## GPI-specific phospholipase A2-like PGAP3 (PGAP3), Homo sapiens [Q96FM1]

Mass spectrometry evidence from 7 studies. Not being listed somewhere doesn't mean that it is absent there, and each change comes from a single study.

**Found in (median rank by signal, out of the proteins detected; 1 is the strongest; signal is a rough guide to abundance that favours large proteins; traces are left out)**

• OE19 cells	rank 1300 of 3200 (1 study)
• Calu-3 cells (Homo sapiens with Severe acute respiratory syndrome coronavirus 2)	rank 2700 of 7400 (4 studies, 1100 to 3800)
• Calu-3 cells	rank 3000 of 7400 (2 studies, 1800 to 4200)
• Merkel cell carcinoma xenograft tumor (Homo sapiens with Mus musculus)	rank 7200 of 11000 (1 study)

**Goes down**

• SARS-CoV-2 infection (24 h) vs mock [human Calu-3 cells]: 1.5-fold (n=3)

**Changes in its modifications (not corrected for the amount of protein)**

• T127 phosphorylation (Q96FM1): DYRK1A(WT)-SFB overexpression vs parental [human RPE-1 retinal pigment epithelial cells]: 1.4-fold higher (n=4)
• T127 phosphorylation (Q96FM1): kinase-dead DYRK1A(K188R)-SFB vs wild-type DYRK1A-SFB overexpression [human RPE-1 retinal pigment epithelial cells]: 1.4-fold lower (n=4)